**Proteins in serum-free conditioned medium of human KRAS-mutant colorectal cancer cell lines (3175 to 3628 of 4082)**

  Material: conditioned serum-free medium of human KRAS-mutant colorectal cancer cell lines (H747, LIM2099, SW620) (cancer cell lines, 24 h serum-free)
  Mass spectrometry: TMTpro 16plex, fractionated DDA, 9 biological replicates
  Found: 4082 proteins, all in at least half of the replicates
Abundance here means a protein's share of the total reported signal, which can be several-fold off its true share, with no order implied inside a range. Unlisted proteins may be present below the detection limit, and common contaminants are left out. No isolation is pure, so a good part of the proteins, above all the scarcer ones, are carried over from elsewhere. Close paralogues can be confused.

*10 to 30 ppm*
  ABHD11 (sn-1-specific diacylglycerol lipase ABHD11) [Q8NFV4]
  ABHD14A (Protein ABHD14A) [Q9BUJ0]
  ABI3BP (Target of Nesh-SH3) [Q7Z7G0]
  ABLIM1 (Actin-binding LIM protein 1) [O14639]
  ABRACL (Costars family protein ABRACL) [Q9P1F3]
  ACE (Angiotensin-converting enzyme) [P12821]
  ACOT9 (Acyl-coenzyme A thioesterase 9, mitochondrial) [Q9Y305]
  ACP6 (Lysophosphatidic acid phosphatase type 6) [Q9NPH0]
  ACTR10 (Actin-related protein 10) [Q9NZ32]
  ACTR1B (Beta-centractin) [P42025]
  ACYP2 (Acylphosphatase-2) [P14621]
  ADAMTS15 (A disintegrin and metalloproteinase with thrombospondin motifs 15) [Q8TE58]
  ADISSP (Adipose-secreted signaling protein) [Q9GZN8]
  ADO (2-aminoethanethiol dioxygenase) [Q96SZ5]
  AFAP1 (Actin filament-associated protein 1) [Q8N556]
  AKAP1 (A-kinase anchor protein 1, mitochondrial) [Q92667]
  AKAP8L (A-kinase anchor protein 8-like) [Q9ULX6]
  AKT2 (RAC-beta serine/threonine-protein kinase) [P31751]
  ALKBH5 (RNA demethylase ALKBH5) [Q6P6C2]
  ALPP (Alkaline phosphatase, placental type) [P05187]
  ANGPT1 (Angiopoietin-1) [Q15389]
  ANKRD28 (Serine/threonine-protein phosphatase 6 regulatory ankyrin repeat subunit A) [O15084]
  ANTXR1 (Anthrax toxin receptor 1) [Q9H6X2]
  APMAP (Adipocyte plasma membrane-associated protein) [Q9HDC9]
  ARFGAP3 (ADP-ribosylation factor GTPase-activating protein 3) [Q9NP61]
  ARFGEF1 (Brefeldin A-inhibited guanine nucleotide-exchange protein 1) [Q9Y6D6]
  ARFIP2 (Arfaptin-2) [P53365]
  ARIH2 (E3 ubiquitin-protein ligase ARIH2) [O95376]
  ARL6IP5 (PRA1 family protein 3) [O75915]
  ARMC10 (Armadillo repeat-containing protein 10) [Q8N2F6]
  ARSB (Arylsulfatase B) [P15848]
  ATF1 (Cyclic AMP-dependent transcription factor ATF-1) [P18846]
  ATF7IP (Activating transcription factor 7-interacting protein 1) [Q6VMQ6]
  ATG4B (Cysteine protease ATG4B) [Q9Y4P1]
  ATP2A2 (Sarcoplasmic/endoplasmic reticulum calcium ATPase 2) [P16615]
  ATP2B1 (Plasma membrane calcium-transporting ATPase 1) [P20020]
  ATP5PD (ATP synthase peripheral stalk subunit d, mitochondrial) [O75947]
  ATP6V0D1 (V-type proton ATPase subunit d 1) [P61421]
  ATP6V1D (V-type proton ATPase subunit D) [Q9Y5K8]
  ATXN7L3B (Ataxin-7-like protein 3B) [Q96GX2]
  B4GALNT1 (Beta-1,4 N-acetylgalactosaminyltransferase 1) [Q00973]
  BBLN (Bublin coiled-coil protein) [Q9BUW7]
  BCHE (Cholinesterase) [P06276]
  BCL9L (B-cell CLL/lymphoma 9-like protein) [Q86UU0]
  BMP5 (Bone morphogenetic protein 5) [P22003]
  BPGM (Bisphosphoglycerate mutase) [P07738]
  BPHL (Serine hydrolase BPHL) [Q86WA6]
  BPTF (Nucleosome-remodeling factor subunit BPTF) [Q12830]
  BRCC3 (Lys-63-specific deubiquitinase BRCC36) [P46736]
  BRD4 (Bromodomain-containing protein 4) [O60885]
  BSDC1 (BSD domain-containing protein 1) [Q9NW68]
  BUD31 (Protein BUD31 homolog) [P41223]
  C11orf68 (UPF0696 protein C11orf68) [Q9H3H3]
  C11orf98 (Uncharacterized protein C11orf98) [E9PRG8]
  C12orf57 (Protein C10) [Q99622]
  C19orf25 (UPF0449 protein C19orf25) [Q9UFG5]
  C9orf40 (Uncharacterized protein C9orf40) [Q8IXQ3]
  CA12 (Carbonic anhydrase 12) [O43570]
  CA13 (Carbonic anhydrase 13) [Q8N1Q1]
  CAMK2G (Calcium/calmodulin-dependent protein kinase type II subunit gamma) [Q13555]
  CARMIL1 (F-actin-uncapping protein LRRC16A) [Q5VZK9]
  CASP3 (Caspase-3) [P42574]
  CBL (E3 ubiquitin-protein ligase CBL) [P22681]
  CCDC93 (Coiled-coil domain-containing protein 93) [Q567U6]
  CCNA2 (Cyclin-A2) [P20248]
  CCNH (Cyclin-H) [P51946]
  CD320 (CD320 antigen) [Q9NPF0]
  CDC123 (Translation initiation factor eIF2 assembly protein) [O75794]
  CDC20 (Cell division cycle protein 20 homolog) [Q12834]
  CDC40 (Pre-mRNA-processing factor 17) [O60508]
  CDCA5 (Sororin) [Q96FF9]
  CDCA8 (Borealin) [Q53HL2]
  CDK7 (Cyclin-dependent kinase 7) [P50613]
  CDK9 (Cyclin-dependent kinase 9) [P50750]
  CDKN2AIP (CDKN2A-interacting protein) [Q9NXV6]
  CDKN2AIPNL (CDKN2AIP N-terminal-like protein) [Q96HQ2]
  CENPF (Centromere protein F) [P49454]
  CFAP298 (Cilia- and flagella-associated protein 298) [P57076]
  CGGBP1 (CGG triplet repeat-binding protein 1) [Q9UFW8]
  CHCHD3 (MICOS complex subunit MIC19) [Q9NX63]
  CHD1 (Chromodomain-helicase-DNA-binding protein 1) [O14646]
  CHIA (Acidic mammalian chitinase) [Q9BZP6]
  CHP1 (Calcineurin B homologous protein 1) [Q99653]
  CHST10 (Carbohydrate sulfotransferase 10) [O43529]
  CHST11 (Carbohydrate sulfotransferase 11) [Q9NPF2]
  CHTOP (Chromatin target of PRMT1 protein) [Q9Y3Y2]
  CIAO2B (Cytosolic iron-sulfur assembly component 2B) [Q9Y3D0]
  CIB1 (Calcium and integrin-binding protein 1) [Q99828]
  CIP2A (Protein CIP2A) [Q8TCG1]
  CKS2 (Cyclin-dependent kinases regulatory subunit 2) [P33552]
  CLPB (Mitochondrial disaggregase) [Q9H078]
  CMTR1 (Cap-specific mRNA (nucleoside-2'-O-)-methyltransferase 1) [Q8N1G2]
  CNOT7 (CCR4-NOT transcription complex subunit 7) [Q9UIV1]
  CNOT9 (CCR4-NOT transcription complex subunit 9) [Q92600]
  COA6 (Cytochrome c oxidase assembly factor 6 homolog) [Q5JTJ3]
  COA7 (Cytochrome c oxidase assembly factor 7) [Q96BR5]
  COG3 (Conserved oligomeric Golgi complex subunit 3) [Q96JB2]
  COG4 (Conserved oligomeric Golgi complex subunit 4) [Q9H9E3]
  COIL (Coilin) [P38432]
  COL2A1 (Collagen alpha-1(II) chain) [P02458]
  COL5A3 (Collagen alpha-3(V) chain) [P25940]
  COMMD1 (COMM domain-containing protein 1) [Q8N668]
  COMMD3 (COMM domain-containing protein 3) [Q9UBI1]
  COPRS (Coordinator of PRMT5 and differentiation stimulator) [Q9NQ92]
  COPS9 (COP9 signalosome complex subunit 9) [Q8WXC6]
  COX16 (Cytochrome c oxidase assembly protein COX16 homolog, mitochondrial) [Q9P0S2]
  COX7A2 (Cytochrome c oxidase subunit 7A2, mitochondrial) [P14406]
  CRLF3 (Cytokine receptor-like factor 3) [Q8IUI8]
  CRMP1 (Dihydropyrimidinase-related protein 1) [Q14194]
  CRNKL1 (Crooked neck-like protein 1) [Q9BZJ0]
  CSTF2T (Cleavage stimulation factor subunit 2 tau variant) [Q9H0L4]
  CTBP1 (C-terminal-binding protein 1) [Q13363]
  CTCF (Transcriptional repressor CTCF) [P49711]
  CTSF (Cathepsin F) [Q9UBX1]
  CUSTOS (Protein CUSTOS) [Q96C57]
  CWC22 (Pre-mRNA-splicing factor CWC22 homolog) [Q9HCG8]
  CXCL8 (Interleukin-8) [P10145]
  CYB5B (Cytochrome b5 type B) [O43169]
  CYB5R3 (NADH-cytochrome b5 reductase 3) [P00387]
  CYHR1 (Cysteine and histidine-rich protein 1) [Q6ZMK1]
  DAB2 (Disabled homolog 2) [P98082]
  DCAF8 (DDB1- and CUL4-associated factor 8) [Q5TAQ9]
  DCUN1D5 (DCN1-like protein 5) [Q9BTE7]
  DDX19B (ATP-dependent RNA helicase DDX19B) [Q9UMR2]
  DDX50 (ATP-dependent RNA helicase DDX50) [Q9BQ39]
  DDX54 (ATP-dependent RNA helicase DDX54) [Q8TDD1]
  DHX8 (ATP-dependent RNA helicase DHX8) [Q14562]
  DIS3L2 (DIS3-like exonuclease 2) [Q8IYB7]
  DLK2 (Protein delta homolog 2) [Q6UY11]
  DNAJC21 (DnaJ homolog subfamily C member 21) [Q5F1R6]
  DOCK7 (Dedicator of cytokinesis protein 7) [Q96N67]
  DPP4 (Dipeptidyl peptidase 4) [P27487]
  DPYD (Dihydropyrimidine dehydrogenase [NADP(+)]) [Q12882]
  DTD2 (D-aminoacyl-tRNA deacylase 2) [Q96FN9]
  EHMT1 (Histone-lysine N-methyltransferase EHMT1) [Q9H9B1]
  EIF4E2 (Eukaryotic translation initiation factor 4E type 2) [O60573]
  EIF4G3 (Eukaryotic translation initiation factor 4 gamma 3) [O43432]
  ELFN1 (Protein ELFN1) [P0C7U0]
  ENAM (Enamelin) [Q9NRM1]
  ENPP2 (Autotaxin) [Q13822]
  ENSEMBL:ENSBTAP00000014147 ((Bos taurus) 12 kDa protein)
  ENSEMBL:ENSBTAP00000023402 ((Bos taurus) 46 kDa protein)
  ENSEMBL:ENSBTAP00000024466 ((Bos taurus) 44 kDa protein)
  EPB41 (Protein 4.1) [P11171]
  EPS8 (Epidermal growth factor receptor kinase substrate 8) [Q12929]
  ERCC2 (General transcription and DNA repair factor IIH helicase subunit XPD) [P18074]
  ERCC6L (DNA excision repair protein ERCC-6-like) [Q2NKX8]
  ESS2 (Splicing factor ESS-2 homolog) [Q96DF8]
  EXOSC3 (Exosome complex component RRP40) [Q9NQT5]
  F13A1 (Coagulation factor XIII A chain) [P00488]
  FAM114A1 (Protein NOXP20) [Q8IWE2]
  FAM177A1 (Protein FAM177A1) [Q8N128]
  FAM32A (Protein FAM32A) [Q9Y421]
  FARP1 (FERM, ARHGEF and pleckstrin domain-containing protein 1) [Q9Y4F1]
  FDFT1 (Squalene synthase) [P37268]
  FIBP (Acidic fibroblast growth factor intracellular-binding protein) [O43427]
  FLRT3 (Leucine-rich repeat transmembrane protein FLRT3) [Q9NZU0]
  FN3K (Fructosamine-3-kinase) [Q9H479]
  FNBP4 (Formin-binding protein 4) [Q8N3X1]
  FNTB (Protein farnesyltransferase subunit beta) [P49356]
  FRG1 (Protein FRG1) [Q14331]
  GABARAP (Gamma-aminobutyric acid receptor-associated protein) [O95166]
  GABPA (GA-binding protein alpha chain) [Q06546]
  GALT (Galactose-1-phosphate uridylyltransferase) [P07902]
  GATC (Glutamyl-tRNA(Gln) amidotransferase subunit C, mitochondrial) [O43716]
  GCC2 (GRIP and coiled-coil domain-containing protein 2) [Q8IWJ2]
  GCNT3 (Beta-1,3-galactosyl-O-glycosyl-glycoprotein beta-1,6-N-acetylglucosaminyltransferase 3) [O95395]
  GEMIN4 (Gem-associated protein 4) [P57678]
  GGPS1 (Geranylgeranyl pyrophosphate synthase) [O95749]
  GLS (Glutaminase kidney isoform, mitochondrial) [O94925]
  GNPTAB (N-acetylglucosamine-1-phosphotransferase subunits alpha/beta) [Q3T906]
  GOLGA2 (Golgin subfamily A member 2) [Q08379]
  GOLGA7 (Golgin subfamily A member 7) [Q7Z5G4]
  GPATCH11 (G patch domain-containing protein 11) [Q8N954]
  GPX3 (Glutathione peroxidase 3) [P22352]
  GRK2 (Beta-adrenergic receptor kinase 1) [P25098]
  GSK3A (Glycogen synthase kinase-3 alpha) [P49840]
  GSTK1 (Glutathione S-transferase kappa 1) [Q9Y2Q3]
  GSTT2B (Glutathione S-transferase theta-2B) [P0CG30]
  GTF3C1 (General transcription factor 3C polypeptide 1) [Q12789]
  GTPBP1 (GTP-binding protein 1) [O00178]
  H2AC21 (Histone H2A type 2-B) [Q8IUE6]
  H2AC25 (Histone H2A type 3) [Q7L7L0]
  HADHA (Trifunctional enzyme subunit alpha, mitochondrial) [P40939]
  HGF (Hepatocyte growth factor) [P14210]
  HOMER3 (Homer protein homolog 3) [Q9NSC5]
  HPF1 (Histone PARylation factor 1) [Q9NWY4]
  HSPA6 (Heat shock 70 kDa protein 6) [P17066]
  IFIT3 (Interferon-induced protein with tetratricopeptide repeats 3) [O14879]
  IL13RA2 (Interleukin-13 receptor subunit alpha-2) [Q14627]
  IL1A (Interleukin-1 alpha) [P01583]
  IL27RA (Interleukin-27 receptor subunit alpha) [Q6UWB1]
  IL6 (Interleukin-6) [P05231]
  IL7R (Interleukin-7 receptor subunit alpha) [P16871]
  INTS13 (Integrator complex subunit 13) [Q9NVM9]
  INTS3 (Integrator complex subunit 3) [Q68E01]
  IPO8 (Importin-8) [O15397]
  ISCA2 (Iron-sulfur cluster assembly 2 homolog, mitochondrial) [Q86U28]
  ITCH (E3 ubiquitin-protein ligase Itchy homolog) [Q96J02]
  ITGA5 (Integrin alpha-5) [P08648]
  ITM2C (Integral membrane protein 2C) [Q9NQX7]
  ITPRID2 (Protein ITPRID2) [P28290]
  ITSN2 (Intersectin-2) [Q9NZM3]
  KCMF1 (E3 ubiquitin-protein ligase KCMF1) [Q9P0J7]
  KIAA0319L (Dyslexia-associated protein KIAA0319-like protein) [Q8IZA0]
  KIF2C (Kinesin-like protein KIF2C) [Q99661]
  KIF5A (Kinesin heavy chain isoform 5A) [Q12840]
  KIN (DNA/RNA-binding protein KIN17) [O60870]
  KISS1 (Metastasis-suppressor KiSS-1) [Q15726]
  KRT19 (Keratin, type I cytoskeletal 19) [P08727]
  LAMTOR2 (Ragulator complex protein LAMTOR2) [Q9Y2Q5]
  LARP4 (La-related protein 4) [Q71RC2]
  LARP7 (La-related protein 7) [Q4G0J3]
  LBH (Protein LBH) [Q53QV2]
  LRP6 (Low-density lipoprotein receptor-related protein 6) [O75581]
  LRRC17 (Leucine-rich repeat-containing protein 17) [Q8N6Y2]
  LYSMD2 (LysM and putative peptidoglycan-binding domain-containing protein 2) [Q8IV50]
  MAEA (E3 ubiquitin-protein transferase MAEA) [Q7L5Y9]
  MAK16 (Protein MAK16 homolog) [Q9BXY0]
  MAP1LC3B (Microtubule-associated protein 1 light chain 3 beta) [Q9GZQ8]
  MAP7 (Ensconsin) [Q14244]
  MAP7D3 (MAP7 domain-containing protein 3) [Q8IWC1]
  MAPRE2 (Microtubule-associated protein RP/EB family member 2) [Q15555]
  MARK2 (Serine/threonine-protein kinase MARK2) [Q7KZI7]
  MB21D2 (Nucleotidyltransferase MB21D2) [Q8IYB1]
  MBD2 (Methyl-CpG-binding domain protein 2) [Q9UBB5]
  MBP (Myelin basic protein) [P02686]
  MDN1 (Midasin) [Q9NU22]
  MDP1 (Magnesium-dependent phosphatase 1) [Q86V88]
  MEA1 (Male-enhanced antigen 1) [Q16626]
  MECP2 (Methyl-CpG-binding protein 2) [P51608]
  MED29 (Mediator of RNA polymerase II transcription subunit 29) [Q9NX70]
  MEGF10 (Multiple epidermal growth factor-like domains protein 10) [Q96KG7]
  MENT (Protein MENT) [Q9BUN1]
  MEPCE (7SK snRNA methylphosphate capping enzyme) [Q7L2J0]
  MID1 (E3 ubiquitin-protein ligase Midline-1) [O15344]
  MIER1 (Mesoderm induction early response protein 1) [Q8N108]
  MINDY3 (Ubiquitin carboxyl-terminal hydrolase MINDY-3) [Q9H8M7]
  MINK1 (Misshapen-like kinase 1) [Q8N4C8]
  MIOS (GATOR2 complex protein MIOS) [Q9NXC5]
  MKLN1 (Muskelin) [Q9UL63]
  MLF2 (Myeloid leukemia factor 2) [Q15773]
  MMP11 (Stromelysin-3) [P24347]
  MMP19 (Matrix metalloproteinase-19) [Q99542]
  MON2 (Protein MON2 homolog) [Q7Z3U7]
  MORC2 (ATPase MORC2) [Q9Y6X9]
  MPG (DNA-3-methyladenine glycosylase) [P29372]
  MPHOSPH8 (M-phase phosphoprotein 8) [Q99549]
  MRPL1 (Large ribosomal subunit protein uL1m) [Q9BYD6]
  MVB12A (Multivesicular body subunit 12A) [Q96EY5]
  MX1 (Interferon-induced GTP-binding protein Mx1) [P20591]
  MXRA5 (Matrix-remodeling-associated protein 5) [Q9NR99]
  MXRA7 (Matrix-remodeling-associated protein 7) [P84157]
  MZT2B (Mitotic-spindle organizing protein 2B) [Q6NZ67]
  NAF1 (H/ACA ribonucleoprotein complex non-core subunit NAF1) [Q96HR8]
  NCBP2 (Nuclear cap-binding protein subunit 2) [P52298]
  NCS1 (Neuronal calcium sensor 1) [P62166]
  NDRG1 (Protein NDRG1) [Q92597]
  NDRG3 (Protein NDRG3) [Q9UGV2]
  NDUFA2 (NADH dehydrogenase [ubiquinone] 1 alpha subcomplex subunit 2) [O43678]
  NDUFS1 (NADH-ubiquinone oxidoreductase 75 kDa subunit, mitochondrial) [P28331]
  NECAP1 (Adaptin ear-binding coat-associated protein 1) [Q8NC96]
  NEDD1 (Protein NEDD1) [Q8NHV4]
  NF1 (Neurofibromin) [P21359]
  NFYB (Nuclear transcription factor Y subunit beta) [P25208]
  NHSL3 (NHS-like protein 3) [Q9P206]
  NIPBL (Nipped-B-like protein) [Q6KC79]
  NME3 (Nucleoside diphosphate kinase 3) [Q13232]
  NOC4L (Nucleolar complex protein 4 homolog) [Q9BVI4]
  NSMAF (Protein FAN) [Q92636]
  NUDT15 (Nucleotide triphosphate diphosphatase NUDT15) [Q9NV35]
  NUP210 (Nuclear pore membrane glycoprotein 210) [Q8TEM1]
  NUP43 (Nucleoporin Nup43) [Q8NFH3]
  NUP54 (Nucleoporin p54) [Q7Z3B4]
  NUSAP1 (Nucleolar and spindle-associated protein 1) [Q9BXS6]
  NXT1 (NTF2-related export protein 1) [Q9UKK6]
  OSBPL3 (Oxysterol-binding protein-related protein 3) [Q9H4L5]
  PAAF1 (Proteasomal ATPase-associated factor 1) [Q9BRP4]
  PACS1 (Phosphofurin acidic cluster sorting protein 1) [Q6VY07]
  PATL1 (Protein PAT1 homolog 1) [Q86TB9]
  PAXX (Protein PAXX) [Q9BUH6]
  PCBD2 (Pterin-4-alpha-carbinolamine dehydratase 2) [Q9H0N5]
  PCDH10 (Protocadherin-10) [Q9P2E7]
  PCM1 (Pericentriolar material 1 protein) [Q15154]
  PDGFRA (Platelet-derived growth factor receptor alpha) [P16234]
  PDGFRB (Platelet-derived growth factor receptor beta) [P09619]
  PHF14 (PHD finger protein 14) [O94880]
  PHF3 (PHD finger protein 3) [Q92576]
  PI3 (Elafin) [P19957]
  PIGR (Polymeric immunoglobulin receptor) [P01833]
  PIK3R4 (Phosphoinositide 3-kinase regulatory subunit 4) [Q99570]
  PODN (Podocan) [Q7Z5L7]
  POFUT2 (GDP-fucose protein O-fucosyltransferase 2) [Q9Y2G5]
  POLDIP2 (Polymerase delta-interacting protein 2) [Q9Y2S7]
  POLE4 (DNA polymerase epsilon subunit 4) [Q9NR33]
  POLR1E (DNA-directed RNA polymerase I subunit RPA49) [Q9GZS1]
  POM121C (Nuclear envelope pore membrane protein POM 121C) [A8CG34]
  PPAN (Suppressor of SWI4 1 homolog) [Q9NQ55]
  PPIG (Peptidyl-prolyl cis-trans isomerase G) [Q13427]
  PPIL2 (RING-type E3 ubiquitin-protein ligase PPIL2) [Q13356]
  PPP1R10 (Serine/threonine-protein phosphatase 1 regulatory subunit 10) [Q96QC0]
  PPP1R35 (Protein phosphatase 1 regulatory subunit 35) [Q8TAP8]
  PPP2R1B (Serine/threonine-protein phosphatase 2A 65 kDa regulatory subunit A beta isoform) [P30154]
  PPP6R1 (Serine/threonine-protein phosphatase 6 regulatory subunit 1) [Q9UPN7]
  PRG4 (Proteoglycan 4) [Q92954]
  PRIM2 (DNA primase large subunit) [P49643]
  PRKAG2 (5'-AMP-activated protein kinase subunit gamma-2) [Q9UGJ0]
  PRKCI (Protein kinase C iota type) [P41743]
  PRKRA (Interferon-inducible double-stranded RNA-dependent protein kinase activator A) [O75569]
  PRMT6 (Protein arginine N-methyltransferase 6) [Q96LA8]
  PRPF38B (Pre-mRNA-splicing factor 38B) [Q5VTL8]
  PRPSAP2 (Phosphoribosyl pyrophosphate synthase-associated protein 2) [O60256]
  PTGDS (Prostaglandin-H2 D-isomerase) [P41222]
  PTPRG (Receptor-type tyrosine-protein phosphatase gamma) [P23470]
  PTTG1IP (Pituitary tumor-transforming gene 1 protein-interacting protein) [P53801]
  PWP2 (Periodic tryptophan protein 2 homolog) [Q15269]
  PYGO2 (Pygopus homolog 2) [Q9BRQ0]
  Q6ZSR9 (Uncharacterized protein FLJ45252)
  QPRT (Nicotinate-nucleotide pyrophosphorylase [carboxylating]) [Q15274]
  RAB11FIP5 (Rab11 family-interacting protein 5) [Q9BXF6]
  RAB13 (Ras-related protein Rab-13) [P51153]
  RAB27B (Ras-related protein Rab-27B) [O00194]
  RAB5A (Ras-related protein Rab-5A) [P20339]
  RAB8A (Ras-related protein Rab-8A) [P61006]
  RABEPK (Rab9 effector protein with kelch motifs) [Q7Z6M1]
  RALB (Ras-related protein Ral-B) [P11234]
  RANBP9 (Ran-binding protein 9) [Q96S59]
  RANGRF (Ran guanine nucleotide release factor) [Q9HD47]
  RAVER1 (Ribonucleoprotein PTB-binding 1) [Q8IY67]
  RBFOX2 (RNA binding protein fox-1 homolog 2) [O43251]
  RBMS1 (RNA-binding motif, single-stranded-interacting protein 1) [P29558]
  RELCH (RAB11-binding protein RELCH) [Q9P260]
  REPS1 (RalBP1-associated Eps domain-containing protein 1) [Q96D71]
  REXO4 (RNA exonuclease 4) [Q9GZR2]
  RFTN1 (Raftlin) [Q14699]
  RGMB (Repulsive guidance molecule B) [Q6NW40]
  RHOG (Rho-related GTP-binding protein RhoG) [P84095]
  RIPK1 (Receptor-interacting serine/threonine-protein kinase 1) [Q13546]
  RNASEH2B (Ribonuclease H2 subunit B) [Q5TBB1]
  RNF114 (E3 ubiquitin-protein ligase RNF114) [Q9Y508]
  RNF25 (E3 ubiquitin-protein ligase RNF25) [Q96BH1]
  RPF2 (Ribosome production factor 2 homolog) [Q9H7B2]
  RPL36AL (Ribosomal protein eL42-like) [Q969Q0]
  RRM2B (Ribonucleoside-diphosphate reductase subunit M2 B) [Q7LG56]
  RRP8 (Ribosomal RNA-processing protein 8) [O43159]
  RSL24D1 (Probable ribosome biogenesis protein RLP24) [Q9UHA3]
  RTN3 (Reticulon-3) [O95197]
  SAR1A (Small COPII coat GTPase SAR1A) [Q9NR31]
  SCAMP1 (Secretory carrier-associated membrane protein 1) [O15126]
  SCARB1 (Scavenger receptor class B member 1) [Q8WTV0]
  SDE2 (Splicing regulator SDE2) [Q6IQ49]
  SDSL (Serine dehydratase-like) [Q96GA7]
  SEC24B (Protein transport protein Sec24B) [O95487]
  SEH1L (Nucleoporin SEH1) [Q96EE3]
  SELENOM (Selenoprotein M) [Q8WWX9]
  SEMA6B (Semaphorin-6B) [Q9H3T3]
  SETD7 (Histone-lysine N-methyltransferase SETD7) [Q8WTS6]
  SH3BP4 (SH3 domain-binding protein 4) [Q9P0V3]
  SHCBP1 (SHC SH2 domain-binding protein 1) [Q8NEM2]
  SHFL (Shiftless antiviral inhibitor of ribosomal frameshifting protein) [Q9NUL5]
  SIRPB1 (Signal-regulatory protein beta-1) [O00241]
  SIRT1 (NAD-dependent protein deacetylase sirtuin-1) [Q96EB6]
  SKIC3 (Superkiller complex protein 3) [Q6PGP7]
  SLAIN2 (SLAIN motif-containing protein 2) [Q9P270]
  SLC38A2 (Sodium-coupled neutral amino acid symporter 2) [Q96QD8]
  SLC44A2 (Choline transporter-like protein 2) [Q8IWA5]
  SLC4A7 (Sodium bicarbonate cotransporter 3) [Q9Y6M7]
  SLITRK6 (SLIT and NTRK-like protein 6) [Q9H5Y7]
  SLX9 (Ribosome biogenesis protein SLX9 homolog) [Q9NSI2]
  SMCHD1 (Structural maintenance of chromosomes flexible hinge domain-containing protein 1) [A6NHR9]
  SNX17 (Sorting nexin-17) [Q15036]
  SOWAHC (Ankyrin repeat domain-containing protein SOWAHC) [Q53LP3]
  SP1 (Transcription factor Sp1) [P08047]
  SPC25 (Kinetochore protein Spc25) [Q9HBM1]
  SPESP1 (Sperm equatorial segment protein 1) [Q6UW49]
  SRC (Proto-oncogene tyrosine-protein kinase Src) [P12931]
  SRP19 (Signal recognition particle 19 kDa protein) [P09132]
  SRPRB (Signal recognition particle receptor subunit beta) [Q9Y5M8]
  SSU72 (RNA polymerase II subunit A C-terminal domain phosphatase SSU72) [Q9NP77]
  ST3GAL4 (CMP-N-acetylneuraminate-beta-galactosamide-alpha-2,3-sialyltransferase 4) [Q11206]
  STIM1 (Stromal interaction molecule 1) [Q13586]
  STK4 (Serine/threonine-protein kinase 4) [Q13043]
  STRIP1 (Striatin-interacting protein 1) [Q5VSL9]
  STRN4 (Striatin-4) [Q9NRL3]
  STX3 (Syntaxin-3) [Q13277]
  STX4 (Syntaxin-4) [Q12846]
  SUDS3 (Sin3 histone deacetylase corepressor complex component SDS3) [Q9H7L9]
  SUMF1 (Formylglycine-generating enzyme) [Q8NBK3]
  SYNCRIP (Heterogeneous nuclear ribonucleoprotein Q) [O60506]
  SYNM (Synemin) [O15061]
  TAF7 (Transcription initiation factor TFIID subunit 7) [Q15545]
  TBC1D10B (TBC1 domain family member 10B) [Q4KMP7]
  TBC1D23 (TBC1 domain family member 23) [Q9NUY8]
  TBC1D5 (TBC1 domain family member 5) [Q92609]
  TBCC (Tubulin-specific chaperone C) [Q15814]
  THOC5 (THO complex subunit 5) [Q13769]
  THOC7 (THO complex subunit 7) [Q6I9Y2]
  THY1 (Thy-1 membrane glycoprotein) [P04216]
  TIA1 (Cytotoxic granule associated RNA binding protein TIA1) [P31483]
  TJP1 (Tight junction protein 1) [Q07157]
  TMA16 (Translation machinery-associated protein 16) [Q96EY4]
  TMED8 (Protein TMED8) [Q6PL24]
  TMEM165 (Putative divalent cation/proton antiporter TMEM165) [Q9HC07]
  TMEM237 (Transmembrane protein 237) [Q96Q45]
  TNFRSF10A (Tumor necrosis factor receptor superfamily member 10A) [O00220]
  TNFRSF1B (Tumor necrosis factor receptor superfamily member 1B) [P20333]
  TNXB (Tenascin-X) [P22105]
  TOMM20 (Mitochondrial import receptor subunit TOM20 homolog) [Q15388]
  TOR3A (Torsin-3A) [Q9H497]
  TP53 (Cellular tumor antigen p53) [P04637]
  TP53RK (EKC/KEOPS complex subunit TP53RK) [Q96S44]
  TPBG (Trophoblast glycoprotein) [Q13641]
  TRAPPC4 (Trafficking protein particle complex subunit 4) [Q9Y296]
  TRIM33 (E3 ubiquitin-protein ligase TRIM33) [Q9UPN9]
  TRIO (Triple functional domain protein) [O75962]
  TRIOBP (TRIO and F-actin-binding protein) [Q9H2D6]
  TRMT61A (tRNA (adenine(58)-N(1))-methyltransferase catalytic subunit TRMT61A) [Q96FX7]
  TSC22D1 (TSC22 domain family protein 1) [Q15714]
  TSC22D4 (TSC22 domain family protein 4) [Q9Y3Q8]
  TSPAN6 (Tetraspanin-6) [O43657]
  TSR2 (Pre-rRNA-processing protein TSR2 homolog) [Q969E8]
  TTC38 (Tetratricopeptide repeat protein 38) [Q5R3I4]
  TTYH3 (Protein tweety homolog 3) [Q9C0H2]
  TXNL4B (Thioredoxin-like protein 4B) [Q9NX01]
  TXNRD3 (Thioredoxin reductase 3) [Q86VQ6]
  UBE4A (Ubiquitin conjugation factor E4 A) [Q14139]
  UBR5 (E3 ubiquitin-protein ligase UBR5) [O95071]
  UIMC1 (BRCA1-A complex subunit RAP80) [Q96RL1]
  UTP15 (U3 small nucleolar RNA-associated protein 15 homolog) [Q8TED0]
  UTP4 (U3 small nucleolar RNA-associated protein 4 homolog) [Q969X6]
  VAMP7 (Vesicle-associated membrane protein 7) [P51809]
  VEGFA (Vascular endothelial growth factor A, long form) [P15692]
  VIL1 (Villin-1) [P09327]
  VPS11 (Vacuolar protein sorting-associated protein 11 homolog) [Q9H270]
  VPS33A (Vacuolar protein sorting-associated protein 33A) [Q96AX1]
  VPS36 (Vacuolar protein-sorting-associated protein 36) [Q86VN1]
  VPS37C (Vacuolar protein sorting-associated protein 37C) [A5D8V6]
  VPS53 (Vacuolar protein sorting-associated protein 53 homolog) [Q5VIR6]
  WAC (WW domain-containing adapter protein with coiled-coil) [Q9BTA9]
  WAPL (Wings apart-like protein homolog) [Q7Z5K2]
  WASH2P (WAS protein family homolog 2) [Q6VEQ5]
  WASHC4 (WASH complex subunit 4) [Q2M389]
  WDR18 (WD repeat-containing protein 18) [Q9BV38]
  WDR89 (WD repeat-containing protein 89) [Q96FK6]
  WFS1 (Wolframin) [O76024]
  XIAP (E3 ubiquitin-protein ligase XIAP) [P98170]
  XPO4 (Exportin-4) [Q9C0E2]
  XYLB (Xylulose kinase) [O75191]
  YIPF4 (Protein YIPF4) [Q9BSR8]
  YJU2 (Splicing factor YJU2) [Q9BW85]
  ZBTB8OS (Protein archease) [Q8IWT0]
  ZGPAT (Zinc finger CCCH-type with G patch domain-containing protein) [Q8N5A5]
  ZNF330 (Zinc finger protein 330) [Q9Y3S2]
  ZNF41 (Zinc finger protein 41) [P51814]